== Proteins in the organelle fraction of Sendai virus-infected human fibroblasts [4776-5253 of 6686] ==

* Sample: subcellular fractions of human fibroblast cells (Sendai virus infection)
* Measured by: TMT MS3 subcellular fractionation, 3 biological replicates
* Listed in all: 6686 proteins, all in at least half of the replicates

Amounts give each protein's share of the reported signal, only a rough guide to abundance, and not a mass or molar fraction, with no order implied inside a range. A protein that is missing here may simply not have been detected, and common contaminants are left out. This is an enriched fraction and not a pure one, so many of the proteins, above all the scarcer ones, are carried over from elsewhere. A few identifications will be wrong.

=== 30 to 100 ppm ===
ABCC3 [O15438]; ACAN [P16112]; ADAM19 [Q9H013]; ADCY9 [O60503]; ALAD [P13716]; ALKBH3 [Q96Q83]; AP5M1 [Q9H0R1]; AP5Z1 [O43299]; ARGLU1 [Q9NWB6]; ARID4B [Q4LE39]; ATF6B [Q99941]; ATF7IP [Q6VMQ6].
BAZ2A [Q9UIF9]; BBX [Q8WY36]; BLOC1S3 [Q6QNY0]; BPGM [P07738]; BRCC3 [P46736]; C18orf32 [Q8TCD1]; CAMKK2 [Q96RR4]; CASP6 [P55212]; CCS [O14618]; CD40 [P25942]; CENPB [P07199]; CEP85 [Q6P2H3].
CETN3 [O15182]; CHML [P26374]; CHMP5 [Q9NZZ3]; CHPF [Q8IZ52]; CIC [Q96RK0]; CINP [Q9BW66]; CMC4 [P56277]; CMSS1 [Q9BQ75]; CNNM4 [Q6P4Q7]; CNOT4 [O95628]; COLGALT2 [Q8IYK4]; CORO1A [P31146].
COX15 [Q7KZN9]; CUL7 [Q14999]; CYBRD1 [Q53TN4]; CYP27A1 [Q02318]; CYP2U1 [Q7Z449]; DBR1 [Q9UK59]; DPH5 [Q9H2P9]; DRAP1 [Q14919]; DTL [Q9NZJ0]; DUSP3 [P51452]; DYNC2I2 [Q96EX3]; EMC10 [Q5UCC4].
ENTR1 [Q96C92]; EPB41 [P11171]; FAT3 [Q8TDW7]; FIG4 [Q92562]; FN3KRP [Q9HA64]; GABPA [Q06546]; GALNT3 [Q14435]; GCFC2 [P16383]; GINS3 [Q9BRX5]; GINS4 [Q9BRT9]; GLUL [P15104]; GMDS [O60547].
GPATCH1 [Q9BRR8]; GSPT2 [Q8IYD1]; GSTCD [Q8NEC7]; HDGFL2 [Q7Z4V5]; HLCS [P50747]; ICAM5 [Q9UMF0]; IFT27 [Q9BW83]; IFT57 [Q9NWB7]; INPP5K [Q9BT40]; INTS12 [Q96CB8]; INTS7 [Q9NVH2]; ITM2B [Q9Y287].
JAGN1 [Q8N5M9]; KCTD15 [Q96SI1]; KLC4 [Q9NSK0]; KLHL22 [Q53GT1]; LRP2 [P98164]; LSM2 [Q9Y333]; LYPLA1 [O75608]; MACROD1 [Q9BQ69]; MAPK7 [Q13164]; MBD2 [Q9UBB5]; MED16 [Q9Y2X0]; MED8 [Q96G25].
MGA [Q8IWI9]; MIB2 [Q96AX9]; MID2 [Q9UJV3]; MITD1 [Q8WV92]; MRGPRF [Q96AM1]; MRPL42 [Q9Y6G3]; MRPS24 [Q96EL2]; MTFR2 [Q6P444]; NACAD [O15069]; NACC1 [Q96RE7]; NCOA3 [Q9Y6Q9]; NEK1 [Q96PY6].
NIP7 [Q9Y221]; NKIRAS2 [Q9NYR9]; NMNAT1 [Q9HAN9]; NOL10 [Q9BSC4]; NPAT [Q14207]; NPM3 [O75607]; NSMCE3 [Q96MG7]; NTMT1 [Q9BV86]; OSBPL10 [Q9BXB5]; PAXX [Q9BUH6]; PDCD2 [Q16342]; PDCD6 [O75340].
PDF [Q9HBH1]; PEX5 [P50542]; PHAF1 [Q9BSU1]; PNKD [Q8N490]; POLR2C [P19387]; POLR3C [Q9BUI4]; PPIL1 [Q9Y3C6]; PPP1CC [P36873]; PSEN1 [P49768]; PSRC1 [Q6PGN9]; PSTPIP2 [Q9H939]; PUS7L [Q9H0K6].
PYCR3 [Q53H96]; QSER1 [Q2KHR3]; R3HCC1L [Q7Z5L2]; RABGGTA [Q92696]; RBBP5 [Q15291]; RBM22 [Q9NW64]; RBM42 [Q9BTD8]; RFX1 [P22670]; RNF14 [Q9UBS8]; RPS6KA1 [Q15418]; RPS6KB1 [P23443]; SCARA3 [Q6AZY7].
SFSWAP [Q12872]; SHTN1 [A0MZ66]; SLC2A10 [O95528]; SLC35E1 [Q96K37]; SLC6A6 [P31641]; SNRPC [P09234]; SPC24 [Q8NBT2]; SUZ12 [Q15022]; TAB2 [Q9NYJ8]; TANC2 [Q9HCD6]; TASOR2 [Q5VWN6]; TBL1X [O60907].
TCF12 [Q99081]; TERF2IP [Q9NYB0]; TMA16 [Q96EY4]; TMED1 [Q13445]; TMEM205 [Q6UW68]; TMEM259 [Q4ZIN3]; TMEM41B [Q5BJD5]; TMEM51 [Q9NW97]; TRAF6 [Q9Y4K3]; TRIM27 [P14373]; TTC19 [Q6DKK2]; TUSC3 [Q13454].
UBE2E3 [Q969T4]; UBE2G2 [P60604]; UBE3B [Q7Z3V4]; UPF3A [Q9H1J1]; UQCC2 [Q9BRT2]; URB2 [Q14146]; USP34 [Q70CQ2]; VPS26C [O14972]; VPS28 [Q9UK41]; WDR13 [Q9H1Z4]; WDR5 [P61964]; WRN [Q14191].
XPO6 [Q96QU8]; XRCC4 [Q13426]; ZBTB11 [O95625]; ZC3HC1 [Q86WB0]; ZDHHC3 [Q9NYG2]; ZNF217 [O75362]; ZNF277 [Q9NRM2]; ZNF330 [Q9Y3S2]; ZNF706 [Q9Y5V0].

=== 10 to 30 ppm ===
AATF [Q9NY61]; ABCB8 [Q9NUT2]; ABCC5 [O15440]; ABHD6 [Q9BV23]; ACTR1B [P42025]; ACTR8 [Q9H981]; ADO [Q96SZ5]; AFAP1L1 [Q8TED9]; AGPAT2 [O15120]; AHDC1 [Q5TGY3]; AK6 [Q9Y3D8]; ALKBH8 [Q96BT7]; ALPL [P05186]; AMIGO2 [Q86SJ2]; ANKIB1 [Q9P2G1]; ANKRD26 [Q9UPS8]; ANKRD31 [Q8N7Z5]; ANKRD44 [Q8N8A2]; AP4B1 [Q9Y6B7]; APOBEC3C [Q9NRW3]; APOE [P02649]; ARID5B [Q14865]; ARL8A [Q96BM9]; ATP6V1G1 [O75348]; BCAS2 [O75934]; BCL10 [O95999]; BID [P55957]; BIRC5 [O15392]; BLOC1S2 [Q6QNY1]; BLOC1S6 [Q9UL45].
BNIP2 [Q12982]; BRAF [P15056]; BRPF1 [P55201]; BTBD1 [Q9H0C5]; C12orf57 [Q99622]; C8orf33 [Q9H7E9]; C8orf82 [Q6P1X6]; CBFB [Q13951]; CCDC117 [Q8IWD4]; CCDC12 [Q8WUD4]; CCDC137 [Q6PK04]; CCDC14 [Q49A88]; CCDC167 [Q9P0B6]; CCM2 [Q9BSQ5]; CD82 [P27701]; CDC26 [Q8NHZ8]; CDK19 [Q9BWU1]; CDKN2C [P42773]; CENPC [Q03188]; CHD9 [Q3L8U1]; CHMP3 [Q9Y3E7]; CHTF18 [Q8WVB6]; COA3 [Q9Y2R0]; COPZ2 [Q9P299]; COX17 [Q14061]; CTDSP2 [O14595]; CYGB [Q8WWM9]; D2HGDH [Q8N465]; DCAF6 [Q58WW2]; DCAF8 [Q5TAQ9].
DCK [P27707]; DCUN1D5 [Q9BTE7]; DDX55 [Q8NHQ9]; DDX59 [Q5T1V6]; DGKZ [Q13574]; DGUOK [Q16854]; DHDDS [Q86SQ9]; DMAP1 [Q9NPF5]; DNAH5 [Q8TE73]; DNAJC17 [Q9NVM6]; DOCK6 [Q96HP0]; EDEM1 [Q92611]; EEF2K [O00418]; ELL2 [O00472]; ENTPD7 [Q9NQZ7]; EPB41L1 [Q9H4G0]; EPM2AIP1 [Q7L775]; EURL [Q9NYK6]; EVI5L [Q96CN4]; EXOSC1 [Q9Y3B2]; EXOSC3 [Q9NQT5]; EZH2 [Q15910]; FAM118B [Q9BPY3]; FAM83G [A6ND36]; FBXO7 [Q9Y3I1]; FBXO9 [Q9UK97]; FGD1 [P98174]; FYTTD1 [Q96QD9]; GAS2L1 [Q99501]; GATAD2B [Q8WXI9].
GBP3 [Q9H0R5]; GEMIN2 [O14893]; GHDC [Q8N2G8]; GLRX [P35754]; GMEB1 [Q9Y692]; GNPTAB [Q3T906]; GOLPH3L [Q9H4A5]; GOLT1B [Q9Y3E0]; GPSM2 [P81274]; GRAMD1C [Q8IYS0]; HDHD2 [Q9H0R4]; HGH1 [Q9BTY7]; HMGA2 [P52926]; IAH1 [Q2TAA2]; IKBKE [Q14164]; IMP4 [Q96G21]; INTS10 [Q9NVR2]; INTS4 [Q96HW7]; IRF2BP2 [Q7Z5L9]; IRF9 [Q00978]; ISCA1 [Q9BUE6]; ISY1 [Q9ULR0]; KDM2A [Q9Y2K7]; KIAA1191 [Q96A73]; KIF18A [Q8NI77]; KIFAP3 [Q92845]; KITLG [P21583]; KXD1 [Q9BQD3]; L2HGDH [Q9H9P8]; LAMA1 [P25391].
LENG1 [Q96BZ8]; LRWD1 [Q9UFC0]; MAGI3 [Q5TCQ9]; MAP2K4 [P45985]; MAPK14 [Q16539]; MAPKBP1 [O60336]; MARCHF6 [O60337]; MBTPS1 [Q14703]; MED13 [Q9UHV7]; MED24 [O75448]; METTL1 [Q9UBP6]; METTL16 [Q86W50]; MFAP1 [P55081]; MICU3 [Q86XE3]; MLPH [Q9BV36]; MORF4L1 [Q9UBU8]; MPHOSPH6 [Q99547]; MRTFB [Q9ULH7]; MSRA [Q9UJ68]; MTERF3 [Q96E29]; MTHFSD [Q2M296]; MYO15A [Q9UKN7]; MZT1 [Q08AG7]; N4BP1 [O75113]; NAA38 [Q9BRA0]; NAB2 [Q15742]; NANP [Q8TBE9]; NAPRT [Q6XQN6]; NCBP2 [P52298]; NCKIPSD [Q9NZQ3].
NDUFB8 [O95169]; NHP2 [Q9NX24]; NIF3L1 [Q9GZT8]; NKTR [P30414]; NLGN1 [Q8N2Q7]; NOL9 [Q5SY16]; NOP9 [Q86U38]; NRBF2 [Q96F24]; NRG1 [Q02297]; NSUN5 [Q96P11]; NSUN6 [Q8TEA1]; NUS1 [Q96E22]; OGFOD3 [Q6PK18]; OGFRL1 [Q5TC84]; OTULIN [Q96BN8]; OVCA2 [Q8WZ82]; PAFAH1B3 [Q15102]; PARL [Q9H300]; PBLD [P30039]; PCBP4 [P57723]; PCNP [Q8WW12]; PDCD1LG2 [Q9BQ51]; PDSS2 [Q86YH6]; PDZD11 [Q5EBL8]; PEX19 [P40855]; PFN2 [P35080]; PHF1 [O43189]; PIK3CB [P42338]; PIMREG [Q9BSJ6]; PIN1 [Q13526].
PKLR [P30613]; PLD2 [O14939]; PLEKHF1 [Q96S99]; PLEKHG2 [Q9H7P9]; PLP2 [Q04941]; PLPP1 [O14494]; PLSCR3 [Q9NRY6]; POLD3 [Q15054]; POLR1G [O15446]; POLR2H [P52434]; PPAN [Q9NQ55]; PPHLN1 [Q8NEY8]; PPIL3 [Q9H2H8]; PPM1A [P35813]; PPM1B [O75688]; PPP4R3A [Q6IN85]; PPP4R3B [Q5MIZ7]; PPP6R2 [O75170]; PRAG1 [Q86YV5]; PRCC [Q92733]; PRKCE [Q02156]; PRKCI [P41743]; PRPF18 [Q99633]; PSMB10 [P40306]; PTP4A2 [Q12974]; QTRT1 [Q9BXR0]; QTRT2 [Q9H974]; RAB11FIP2 [Q7L804]; RAB3IL1 [Q8TBN0]; RAB43 [Q86YS6].
RABGAP1L [Q5R372]; RBCK1 [Q9BYM8]; RBL1 [P28749]; RBM45 [Q8IUH3]; RCOR1 [Q9UKL0]; RELL1 [Q8IUW5]; RFT1 [Q96AA3]; RGMB [Q6NW40]; RGS3 [P49796]; RHBDF2 [Q6PJF5]; RLIG1 [Q8N999]; RNF123 [Q5XPI4]; ROR1 [Q01973]; RPF2 [Q9H7B2]; RPS6KA6 [Q9UK32]; RPUSD2 [Q8IZ73]; RRP9 [O43818]; RTL8C [A6ZKI3]; RXRB [P28702]; S100A16 [Q96FQ6]; SAP130 [Q9H0E3]; SAP18 [O00422]; SCYL3 [Q8IZE3]; SDCCAG8 [Q86SQ7]; SENP1 [Q9P0U3]; SENP3 [Q9H4L4]; SESTD1 [Q86VW0]; SF3B5 [Q9BWJ5]; SFN [P31947]; SIRT1 [Q96EB6].
SLC25A32 [Q9H2D1]; SLC25A40 [Q8TBP6]; SLC35F6 [Q8N357]; SMARCA2 [P51531]; SMC5 [Q8IY18]; SMNDC1 [O75940]; SNRPF [P62306]; SPAG1 [Q07617]; SRR [Q9GZT4]; SSR3 [Q9UNL2]; STK11IP [Q8N1F8]; SUMO1 [P63165]; SYVN1 [Q86TM6]; TADA3 [O75528]; TAF1 [P21675]; TAF4 [O00268]; TBC1D7 [Q9P0N9]; TBX3 [O15119]; TCEA3 [O75764]; TEFM [Q96QE5]; TGS1 [Q96RS0]; TIMM8B [Q9Y5J9]; TMEM167B [Q9NRX6]; TNFRSF12A [Q9NP84]; TNFRSF1A [P19438]; TOMM20 [Q15388]; TRADD [Q15628]; TRAPPC14 [Q8WVR3]; TRAPPC2L [Q9UL33]; TRMT1 [Q9NXH9].
TRMT11 [Q7Z4G4]; TRPC4 [Q9UBN4]; TYW1 [Q9NV66]; UBAC2 [Q8NBM4]; UBAP1 [Q9NZ09]; UBE2D3 [P61077]; UBE2H [P62256]; UBE2V2 [Q15819]; UBL3 [O95164]; UBQLN1 [Q9UMX0]; UBQLN4 [Q9NRR5]; UBR3 [Q6ZT12]; UCKL1 [Q9NWZ5]; URB1 [O60287]; USP1 [O94782]; UST [Q9Y2C2]; VANGL1 [Q8TAA9]; VKORC1 [Q9BQB6]; WDR18 [Q9BV38]; WDR62 [O43379]; WDR76 [Q9H967]; WRNIP1 [Q96S55]; YRDC [Q86U90]; ZCCHC17 [Q9NP64]; ZCCHC4 [Q9H5U6]; ZFAND1 [Q8TCF1]; ZFP91 [Q96JP5]; ZMYM1 [Q5SVZ6]; ZMYND11 [Q15326]; ZNF281 [Q9Y2X9].
ZNG1A [Q9BRT8].